Morc2a ATPase MORC2A in Mus musculus

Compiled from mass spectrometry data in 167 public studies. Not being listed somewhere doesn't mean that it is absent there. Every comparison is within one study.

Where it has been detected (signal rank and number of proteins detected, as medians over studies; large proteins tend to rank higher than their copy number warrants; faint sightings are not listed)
MIN6 cells; #1300 of 8300 (1 study)
KP-1 cells; #1100 of 3600 (1 study)
spinal cord stem cell cultures; #1300 of 4900 (1 study)
ML-1 cells; #1600 of 7000 (1 study)
muscle stem cells; #1700 of 6900 (1 study)
KPK cells; #1200 of 3700 (1 study)
spermatocytes; #1700 of 7000 (1 study)
embryo head; #1800 of 7400 (1 study)
E0771 cells; #1800 of 6000 (1 study)
activated CD4+ T cells; #1600 of 4600 (2 studies, 1300 to 1900)
MH22a cells; #2000 of 6300 (1 study)
inhibitory forebrain neurons; #1600 of 3800 (1 study)
cortical neurons (Mus musculus with West Nile virus); #1900 of 4800 (1 study)
spermatogonia; #2100 of 5900 (2 studies, 1500 to 2600)
CGR8 cells; #2100 of 6000 (1 study)
spinal cord neural stem cells; #2000 of 5400 (1 study)
gastruloids; #2000 of 5000 (1 study)
anterior presomitic mesoderm; #2500 of 7500 (1 study)
Hepa 1-6 cells; #2600 of 7800 (1 study)
somites; #2600 of 7500 (1 study)
neocortex; #2100 of 5100 (1 study)
embryonic cerebral cortex; #2300 of 6200 (2 studies, 2200 to 2500)
NIH-3T3 cells; #2400 of 6800 (3 studies, 2300 to 3200)
BMA3.1A7 cells; #2200 of 5500 (1 study)
B16-F10 cells; #2600 of 7400 (1 study)
Th2 cells; #2600 of 7200 (1 study)
round spermatids; #2400 of 6100 (2 studies, 1800 to 3000)
Ba/F3 cells; #2300 of 5300 (2 studies, 2000 to 2600)
T cells; #2600 of 6800 (2 studies, 2400 to 2800)
forebrain excitatory neurons; #2200 of 4700 (1 study)
pluripotent stem cells; #2700 of 7000 (1 study)
RAW264.7 cells; #2300 of 4900 (3 studies, 170 to 3200)
induced regulatory T cells; #2000 of 3800 (1 study)
lung tumor; #2200 of 4400 (1 study)
embryo; #2600 of 5700 (1 study)
head; #2600 of 5800 (1 study)
MEF cells; #2500 of 5100 (1 study)
posterior presomitic mesoderm; #3000 of 7400 (1 study)
immortalized bone marrow-derived macrophages; #2600 of 5700 (2 studies, 2200 to 3000)
lymph node T cells; #3000 of 7000 (1 study)
naive CD4+ T cells; #2300 of 4200 (2 studies, 2300 to 2400)
B cells; #3000 of 6800 (2 studies, 2700 to 3200)
embryonic stem cells; #2600 of 5300 (19 studies, middle half 2200 to 3100)
NSC-34 cells; #2900 of 6300 (1 study)
hematopoietic progenitor cells; #3000 of 6600 (1 study)
Pfa1 cells; #2400 of 4100 (1 study)
spleen B cells; #3000 of 5900 (2 studies, 2500 to 3400)
embryonic fibroblasts; #3200 of 6700 (13 studies, middle half 2900 to 3600)
C2C12 cells; #3300 of 7200 (1 study)
blood progenitor cells; #3600 of 8300 (1 study)
MutuDC cells; #3200 of 6400 (1 study)
activated B cells; #3600 of 7800 (2 studies, 3500 to 3700)
Th17 cells; #3200 of 6000 (1 study)
J774A.1 cells; #3100 of 5900 (1 study)
primary neurons; #3900 of 9200 (1 study)
cancer-associated fibroblasts; #3000 of 5500 (1 study)
LLC cells; #3100 of 5500 (1 study)
Hoxb8 progenitor cells; #2900 of 4800 (1 study)
CD8+ T cells; #3400 of 6800 (6 studies, 2900 to 4000)
primary myoblasts; #3200 of 6000 (1 study)
IMG microglial cells; #3800 of 7700 (2 studies, 3400 to 4100)
Neuro-2a cells; #3600 of 7200 (2 studies, 3100 to 4200)
cardiac outflow tract; #3400 of 6200 (1 study)
mIMCD-3 cells; #3100 of 5100 (2 studies, 2700 to 3400)
cortical neurons; #3200 of 5500 (5 studies, 1400 to 4400)
retinal progenitor cells; #3000 of 4700 (1 study)
microglia; #3700 of 7200 (2 studies, 3600 to 3800)
lung adenocarcinoma cells; #3300 of 5500 (1 study)
CD4+ T cells; #3800 of 7200 (4 studies, 2900 to 4700)
neural retina; #3300 of 5300 (1 study)
testis; #4100 of 8400 (3 studies, 3600 to 5200)
striatum; #4200 of 8800 (1 study)
bone marrow-derived macrophages; #3800 of 7000 (2 studies, 3400 to 4100)
glomeruli; #4500 of 9700 (1 study)
activated splenocytes; #3200 of 5000 (1 study)
hepatoma cells; #4200 of 8600 (1 study)
peritoneal mast cells; #3100 of 4700 (1 study)
thymus; #4000 of 7900 (2 studies, 3500 to 4500)
pancreatic cancer cells; #3800 of 7100 (1 study)
fibroblasts; #4100 of 7900 (1 study)
N9 microglia; #3700 of 6300 (1 study)
bone marrow inflammatory monocytes; #3800 of 6700 (1 study)
retina; #3700 of 6100 (5 studies, 130 to 5100)
BV-2 cells; #4100 of 7100 (2 studies, 2900 to 5300)
kidney; #4500 of 8700 (2 studies, 4000 to 5000)
podocytes; #4200 of 7400 (1 study)
mast cells; #4000 of 6600 (1 study)
γδT17 cells; #3900 of 6100 (1 study)
LM3 cells; #3900 of 5800 (1 study)
cerebellum; #4400 of 6900 (1 study)
spleen; #4800 of 8300 (3 studies, 4400 to 5300)
hippocampus; #5000 of 8400 (1 study)
liver; #5000 of 8500 (2 studies, 4500 to 5500)
cortical astrocytes; #4500 of 6500 (1 study)
spinal cord macrophages; #5200 of 8400 (1 study)
colon epithelial cells; #5300 of 7700 (1 study)
forebrain; #5200 of 7600 (1 study)
brain; #5700 of 8900 (4 studies, 5100 to 6300)
lung; #6200 of 9700 (1 study)

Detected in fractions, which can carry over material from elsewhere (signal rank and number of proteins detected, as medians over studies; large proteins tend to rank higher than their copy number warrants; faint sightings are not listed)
early differentiated embryonic stem cells, chromatin; #820 of 4200 (1 study)
embryonic stem cells, chromatin; #790 of 3400 (4 studies, 570 to 840)
embryonic stem cells, nuclear extract; #860 of 3800 (1 study)
epiblast stem cells, chromatin; #1100 of 4000 (1 study)
pluripotent stem cells, chromatin; #1500 of 5600 (1 study)
embryonic stem cells, nucleus; #1700 of 6700 (1 study)

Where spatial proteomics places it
nucleus, including nuclear pore complex; cortical neurons
nuclear pore complex/nuclear; primary neurons

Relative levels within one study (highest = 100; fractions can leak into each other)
microglia 100, BV-2 cells 31, cultured microglia 6
brain 100, kidney 74, liver 56
fractions of neural stem cells: nucleus 100, whole 36, cytosol 26

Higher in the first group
48 h of epiblast-like cell induction vs untreated [mouse embryonic stem cells (E14TG2a) differentiated towards epiblast-like cells]: 1.6x (n=4)
CHIR99021 only (PD0325901 withdrawn) for 3 days vs 2iL [mouse E14Tg2a embryonic stem cells]: 1.6x (n=3)
Lrrc58 siRNA B vs scramble siRNA [primary hepatocytes isolated from mouse liver, cultured]: 1.6x (n=5)
wild-type Citrobacter rodentium infection vs uninfected [intestinal epithelial cells isolated from the colon of mice]: 1.4x (n=2)
osmotic stress (sucrose 450 mosm/L, 24 h) vs control medium, both mock transfected [mouse embryonic fibroblast (MEF) cells]: 2.3x (n=5)
osmotic stress (sucrose 450 mosm/L, 24 h) vs control medium, both Bpgm knockdown [mouse embryonic fibroblast (MEF) cells]: 2.4x (n=5)
rod-specific Vhl knockout vs control [photoreceptor segments of retinas from 2.5-month-old mice]: 2.8x (n=6)

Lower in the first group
anti-CD40 (40 h) vs naive [B cells purified from lymph nodes of adult C57BL/6 mice]: 1.6x (n=3)
Clpp knockout vs control, both with non-targeting siRNA [immortalized mouse embryonic fibroblasts]: quantified only in control (n=3)
Clpp knockout plus Lonp1 knockdown vs control [immortalized mouse embryonic fibroblasts]: quantified only in control (n=3)
day 4 neutrophils vs day 0 progenitors, control cells [neutrophils differentiated from mouse Hoxb8 cells for 4 days vs mouse Hoxb8 cell-derived progenitors, before differentiation]: quantified only in d0 control (n=3)
LPS (100 ng/ml, 24 h) vs untrained [macrophages differentiated in culture from mouse Hoxb8 progenitors with M-CSF]: 3x (n=4)
IgE and IL-4 vs untreated [cultured primary mouse mast cells]: 1.7x (n=4)
IgE, IL-4 and IL-33 vs untreated [cultured primary mouse mast cells]: 2.1x (n=4)
early pachytene vs zygotene spermatocytes [sorted male germ cells from mouse testis]: 3.1x (n=3)

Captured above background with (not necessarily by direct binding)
HA-IKZF1 wild-type pull-down vs control cells pull-down [anti-HA pull-downs from mouse B3 pre-B cells]: 81x (n=3)
flow-sorted mitotic chromosomes vs mitotic lysate pellet [mitotic lysate pellet of metaphase-arrested mouse E14Tg2a embryonic stem cells]: 4x (n=3)

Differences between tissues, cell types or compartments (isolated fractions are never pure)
kidney vs brain [Mus musculus]: 1.4x lower (n=2)
liver vs brain [Mus musculus]: 1.8x lower (n=2)
nucleus vs whole cell input [mouse neural stem cells]: 2.7x higher (n=4)
nucleus vs cytosol [mouse neural stem cells]: 3.6x higher (n=4)

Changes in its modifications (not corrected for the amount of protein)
S614 phosphorylation (Q69ZX6): JAK2 V617F vs wild-type JAK2, both untreated [mouse Ba/F3 pro-B cells expressing JAK2]: 1.7x lower (n=4)
S614 phosphorylation (Q69ZX6): 450 mOsm/l medium vs 350 mOsm/l control, both at 37 °C [quiescent primary lung fibroblasts from mice, grown to confluence in culture]: 1.4x higher (n=2)
S737 phosphorylation (Q69ZX6): JAK2 V617F vs wild-type JAK2, both untreated [mouse Ba/F3 pro-B cells expressing JAK2]: quantified only in V617F untreated (n=4)
S737 phosphorylation (Q69ZX6): EPO vs untreated, wild-type JAK2 [mouse Ba/F3 pro-B cells expressing JAK2]: quantified only in WT EPO (n=4)
S737 phosphorylation (Q69ZX6): ruxolitinib and EPO vs EPO alone, wild-type JAK2 [mouse Ba/F3 pro-B cells expressing JAK2]: 4.3x lower (n=4)
S737 phosphorylation (Q69ZX6): quizartinib (1.5 h) vs untreated [mouse Ba/F3 cells expressing FLT3-ITD with the insertion in the juxtamembrane domain]: 4.1x lower (n=4)
S737 phosphorylation (Q69ZX6): quizartinib (24 h) vs untreated [mouse Ba/F3 cells expressing FLT3-ITD with the insertion in the juxtamembrane domain]: 3.9x lower (n=4)
S737 phosphorylation (Q69ZX6): HBSS starvation (1 h) vs fed DMEM, in ULK1-re-expressing cells [ULK1/ULK2 double knockout mouse embryonic fibroblasts]: 3.4x lower (n=5)
S737 phosphorylation (Q69ZX6): 30 min of epiblast-like cell induction vs untreated [mouse embryonic stem cells (E14TG2a) differentiated towards epiblast-like cells]: 12x higher (n=4)
S737 phosphorylation (Q69ZX6): 4OHT induction of cRAF-ErT2 (2 h) vs non-induced, both with DMSO [Erk1-knockout, Erk2-null mouse embryonic stem cells expressing analogue-sensitive Erk2 Q103A and inducible cRAF-ErT2]: 6.1x higher (n=3)
S737 phosphorylation (Q69ZX6): 1-NM-PP1 vs DMSO pretreatment, both with 4OHT induction [Erk1-knockout, Erk2-null mouse embryonic stem cells expressing analogue-sensitive Erk2 Q103A and inducible cRAF-ErT2]: 3.1x lower (n=3)
S737 and/or S741 phosphorylation (Q69ZX6): insulin (100 nM, 10 min) vs no insulin, in control cells [mouse 3T3-L1 adipocytes differentiated in culture]: 4x higher (n=6)
S737 and/or S741 phosphorylation (Q69ZX6): insulin (100 nM, 10 min) vs no insulin, in dexamethasone-treated cells [mouse 3T3-L1 adipocytes differentiated in culture]: 3.3x higher (n=4)
S737 and/or S741 phosphorylation (Q69ZX6): insulin (100 nM, 10 min) vs no insulin, in TNF-treated cells [mouse 3T3-L1 adipocytes differentiated in culture]: 2.6x higher (n=4)
S737 and/or S741 phosphorylation (Q69ZX6): insulin (100 nM, 10 min) vs no insulin, in MPQ-treated cells [mouse 3T3-L1 adipocytes differentiated in culture]: 4.8x higher (n=4); this study has 4 more such comparisons
S741 phosphorylation (Q69ZX6): JAK2 V617F vs wild-type JAK2, both untreated [mouse Ba/F3 pro-B cells expressing JAK2]: 10x higher (n=4)
S741 phosphorylation (Q69ZX6): EPO vs untreated, wild-type JAK2 [mouse Ba/F3 pro-B cells expressing JAK2]: 14x higher (n=4)
S741 phosphorylation (Q69ZX6): ruxolitinib and EPO vs EPO alone, wild-type JAK2 [mouse Ba/F3 pro-B cells expressing JAK2]: 2.8x lower (n=4)
S741 phosphorylation (Q69ZX6): 4OHT induction of cRAF-ErT2 (2 h) vs non-induced, both with DMSO [Erk1-knockout, Erk2-null mouse embryonic stem cells expressing analogue-sensitive Erk2 Q103A and inducible cRAF-ErT2]: 4.6x higher (n=3)
S741 phosphorylation (Q69ZX6): 1-NM-PP1 vs DMSO pretreatment, both with 4OHT induction [Erk1-knockout, Erk2-null mouse embryonic stem cells expressing analogue-sensitive Erk2 Q103A and inducible cRAF-ErT2]: 2.7x lower (n=3)
S741 phosphorylation (Q69ZX6): 450 mOsm/l medium vs 350 mOsm/l control, both at 37 °C [quiescent primary lung fibroblasts from mice, grown to confluence in culture]: 1.4x higher (n=2)
S741 phosphorylation (Q69ZX6): 32 °C vs 37 °C, both in 350 mOsm/l medium [quiescent primary lung fibroblasts from mice, grown to confluence in culture]: 1.5x higher (n=2)
S854 phosphorylation (Q69ZX6): JAK2 V617F vs wild-type JAK2, both untreated [mouse Ba/F3 pro-B cells expressing JAK2]: 2x higher (n=4)
S854 phosphorylation (Q69ZX6): EPO vs untreated, wild-type JAK2 [mouse Ba/F3 pro-B cells expressing JAK2]: 3.4x higher (n=4)
S854 phosphorylation (Q69ZX6): ruxolitinib and EPO vs EPO alone, wild-type JAK2 [mouse Ba/F3 pro-B cells expressing JAK2]: 2.2x lower (n=4)
S854 phosphorylation (Q69ZX6): BVD-523 vs no inhibitor, Erk1 R84S, day 3 [mouse NIH3T3 cell clones stably expressing human Erk1]: 3.2x higher (n=3)
S854 phosphorylation (Q69ZX6): Fgfr2 lacking exon 18 fused to Bicc1 vs full-length Fgfr2 fused to Bicc1 [mouse NMuMG mammary epithelial cells stably expressing the indicated construct]: 1.9x lower (n=3)
S859 phosphorylation (Q69ZX6): EPO vs untreated, wild-type JAK2 [mouse Ba/F3 pro-B cells expressing JAK2]: 2.2x higher (n=4)
S859 phosphorylation (Q69ZX6): ruxolitinib and EPO vs EPO alone, wild-type JAK2 [mouse Ba/F3 pro-B cells expressing JAK2]: 2.2x lower (n=4)